Bromodomain containing 4 (BRD4), Sus scrofa

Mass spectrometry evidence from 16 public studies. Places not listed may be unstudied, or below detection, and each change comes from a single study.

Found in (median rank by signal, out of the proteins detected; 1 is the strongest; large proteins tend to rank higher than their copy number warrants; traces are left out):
ileum  rank 750 of 3300 (1 study)
granulosa cells  rank 1100 of 3700 (2 studies, 580 to 1600)
pancreatic ductal organoids  rank 2100 of 8300 (1 study)
airway leukocytes  rank 1300 of 2400 (1 study)
sperm  rank 1100 of 1800 (1 study)
cecum  rank 1600 of 3500 (1 study)
jejunum  rank 1700 of 3500 (1 study)
sperm  rank 1200 of 1700 (1 study)
stomach pylorus  rank 1700 of 3000 (1 study)
peripheral blood mononuclear cells  rank 1700 of 2800 (1 study)
endometrium  rank 2300 of 5100 (1 study)
pituitary gland  rank 2700 of 6400 (1 study)
pancreas  rank 2700 of 6500 (2 studies, 1700 to 3700)
right ventricle  rank 2400 of 5000 (1 study)
left atrium  rank 2500 of 5200 (1 study)
right atrium  rank 2700 of 5200 (1 study)
left ventricle  rank 2600 of 5000 (1 study)
duodenum  rank 2300 of 3500 (1 study)
anterior pituitary cells  rank 3200 of 6400 (1 study)
lung  rank 3100 of 4600 (1 study)
lung  rank 3700 of 6100 (1 study)